# Proteome of resting human platelets from healthy donors (1 to 236 of 4024)

Platelet-rich plasma from healthy donors was pooled, and the platelets were washed in a buffer containing prostaglandin E1 to keep them from activating, then kept resting in Tyrode's buffer. Platelets are anucleate fragments of bone-marrow megakaryocytes. They serve here as the native reference for platelet-like particles and vesicles made by the megakaryoblastic MEG-01 cell line.

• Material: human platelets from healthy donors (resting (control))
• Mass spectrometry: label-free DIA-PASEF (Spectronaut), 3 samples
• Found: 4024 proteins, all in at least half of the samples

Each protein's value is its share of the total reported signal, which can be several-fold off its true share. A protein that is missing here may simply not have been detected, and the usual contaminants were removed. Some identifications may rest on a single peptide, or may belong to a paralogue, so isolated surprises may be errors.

1. ACTB; 2.7%
2. FLNA; 2.1%
3. TLN1; 1.3%
4. F13A1; 1.1%
5. GSN; 1.1%
6. FERMT3; 1.1%
7. TUBB4B; 1.1%
8. PFN1; 1.1%
9. THBS1; 1%
10. ITGA2B; 1%
11. FGG; 0.88%
12. GP1BB; 0.83%
13. TPM3; 0.82%
14. ACTA2; 0.81%
15. TAGLN2; 0.8%
16. TPM4; 0.78%
17. YWHAZ; 0.78%
18. ZYX; 0.77%
19. ACTN4; 0.75%
20. FGB; 0.74%
21. MYH10; 0.72%
22. ACTN1; 0.66%
23. GSTO1; 0.65%
24. RDX; 0.64%
25. TUBA1B; 0.63%
26. MYL12A; 0.63%
27. TPM2; 0.61%
28. PF4V1; 0.61%
29. VCL; 0.61%
30. STOM; 0.6%
31. YWHAB; 0.58%
32. ITGB3; 0.58%
33. GAPDH; 0.55%
34. ALDOA; 0.52%
35. CFL1; 0.52%
36. CAP1; 0.51%
37. PDLIM1; 0.51%
38. RSU1; 0.48%
39. ENO1; 0.47%
40. RAP1B; 0.47%
41. MYH9; 0.46%
42. ILK; 0.46%
43. FGA; 0.41%
44. TUBB1; 0.39%
45. MYL6; 0.39%
46. GP1BA; 0.38%
47. LDHB; 0.37%
48. CAVIN2; 0.37%
49. HSPB1; 0.36%
50. ATP5F1B; 0.36%
51. PPIA; 0.36%
52. EHD3; 0.36%
53. RPS27A; 0.35%
54. MMRN1; 0.34%
55. PDIA3; 0.34%
56. FLNB; 0.34%
57. PRDX6; 0.33%
58. WDR1; 0.33%
59. CAPZA1; 0.33%
60. MYL6B; 0.32%
61. CORO1A; 0.32%
62. VASP; 0.32%
63. PARVB; 0.31%
64. GP5; 0.3%
65. RTN4; 0.29%
66. GP9; 0.29%
67. CD9; 0.29%
68. HBB; 0.29%
69. HSPA2; 0.28%
70. HSPA1A/HSPA1B; 0.27%
71. SLC25A5; 0.27%
72. RAB11B; 0.27%
73. CSRP1; 0.26%
74. CLIC1; 0.25%
75. YWHAE; 0.25%
76. CALD1; 0.25%
77. PLEK; 0.24%
78. GPX1; 0.24%
79. VCP; 0.24%
80. F11R; 0.23%
81. RAB7A; 0.23%
82. PKM; 0.22%
83. TREML1; 0.22%
84. ARPC4; 0.22%
85. VDAC3; 0.22%
86. PPBP; 0.22%
87. HLA-A; 0.21%
88. PGK1; 0.21%
89. CTTN; 0.21%
90. HBA1; 0.21%
91. PPIB; 0.21%
92. CORO1C; 0.2%
93. RAB3D; 0.2%
94. YWHAH; 0.2%
95. SLC2A3; 0.2%
96. SOD2; 0.2%
97. TUBA4A; 0.2%
98. PNP; 0.2%
99. ACTR3; 0.19%
100. MSN; 0.19%
101. TUBB; 0.19%
102. NME2; 0.19%
103. HBG1; 0.19%
104. CYB5R3; 0.19%
105. LDHA; 0.19%
106. TPI1; 0.18%
107. PF4; 0.18%
108. ATP2A3; 0.18%
109. HSPA5; 0.18%
110. HSP90B1; 0.18%
111. IDH2; 0.17%
112. HSPA8; 0.17%
113. NBAS; 0.17%
114. YES1; 0.17%
115. PDIA6; 0.17%
116. CAPZB; 0.17%
117. ATP5F1A; 0.17%
118. RAB27B; 0.16%
119. G6PD; 0.16%
120. CAPN1; 0.16%
121. PRDX3; 0.16%
122. MPIG6B; 0.16%
123. TXN; 0.16%
124. PPIF; 0.16%
125. ARPC1B; 0.16%
126. HSP90AA1; 0.16%
127. CALR; 0.16%
128. ARPC2; 0.15%
129. YWHAQ; 0.15%
130. ARPC3; 0.15%
131. RAB1B; 0.15%
132. SERPINB1; 0.15%
133. HNRNPK; 0.15%
134. ARHGDIB; 0.14%
135. BIN2; 0.14%
136. F5; 0.14%
137. KIF2A; 0.14%
138. SH3BGRL3; 0.14%
139. P4HB; 0.14%
140. CLTC; 0.14%
141. MYL9; 0.14%
142. UNC13D; 0.14%
143. VWF; 0.13%
144. FYB1; 0.13%
145. GNB2; 0.13%
146. SOD1; 0.13%
147. YWHAG; 0.12%
148. DNM1L; 0.12%
149. FHL1; 0.12%
150. MDH2; 0.12%
151. TBXAS1; 0.12%
152. SMARCA5; 0.12%
153. ARF3/ARF1; 0.12%
154. GSTP1; 0.12%
155. PGAM1; 0.12%
156. CLU; 0.12%
157. PRKAR1A; 0.11%
158. IQGAP2; 0.11%
159. GNAQ; 0.11%
160. DMTN; 0.11%
161. GNAI2; 0.11%
162. LTBP1; 0.11%
163. GNA13; 0.11%
164. YKT6; 0.11%
165. SRGN; 0.11%
166. B2M; 0.11%
167. TUBB2A; 0.11%
168. PGD; 0.11%
169. FLNC; 0.11%
170. LASP1; 0.11%
171. MYH14; 0.11%
172. ARL6IP5; 0.11%
173. TMOD3; 0.1%
174. NRGN; 0.1%
175. RASA3; 0.1%
176. UBE2V1; 0.1%
177. SYNE1; 0.1%
178. PECAM1; 0.1%
179. PTPN6; 0.1%
180. PPP1CA; 0.1%
181. LIMS1; 0.1%
182. ALB; 0.1%
183. RASGRP2; 0.098%
184. SRC; 0.098%
185. SLC25A3; 0.098%
186. TPM1; 0.097%
187. GANAB; 0.097%
188. RAB10; 0.095%
189. MCM10; 0.095%
190. CAT; 0.095%
191. NAP1L1; 0.095%
192. ABCB6; 0.094%
193. ITGB1; 0.094%
194. APRT; 0.092%
195. DIAPH1; 0.092%
196. MDH1; 0.092%
197. CYCS; 0.092%
198. EEF1A1; 0.091%
199. UBE2L3; 0.09%
200. CANX; 0.09%
201. ACTR2; 0.089%
202. SEPTIN7; 0.089%
203. ARHGAP18; 0.087%
204. NHERF1; 0.086%
205. CS; 0.086%
206. CYFIP1; 0.086%
207. PDIA4; 0.086%
208. PSME1; 0.086%
209. ENO2; 0.085%
210. GDI2; 0.085%
211. SACM1L; 0.085%
212. PDLIM7; 0.084%
213. DBNL; 0.084%
214. STX11; 0.083%
215. ARHGDIA; 0.083%
216. LGALSL; 0.083%
217. RAP1A; 0.082%
218. GPI; 0.082%
219. TUBA8; 0.082%
220. PRDX5; 0.081%
221. S100A4; 0.081%
222. PFKP; 0.08%
223. APP; 0.08%
224. NNT; 0.079%
225. ATP5MF; 0.079%
226. EHD1; 0.079%
227. HSPD1; 0.079%
228. HLA-B; 0.077%
229. ATP5PB; 0.077%
230. ANXA5; 0.076%
231. ATP2A2; 0.076%
232. TYMP; 0.076%
233. PHB2; 0.075%
234. SULT1A1; 0.075%
235. SNCA; 0.075%
236. ITGA6; 0.074%

The most abundant proteins are cytoskeletal and adhesion components such as actin, filamin A, talin-1 and kindlin-3 (FERMT3). Platelet-specific proteins are also among the top-ranked proteins, among them integrin alpha-IIb/beta-3, glycoprotein Ib, platelet factor 4 variant, factor XIII-A and thrombospondin-1. The fibrinogen chains are stored in alpha granules and partly taken up from plasma. The replicates come from platelets pooled from four donors, so they are not independent individuals.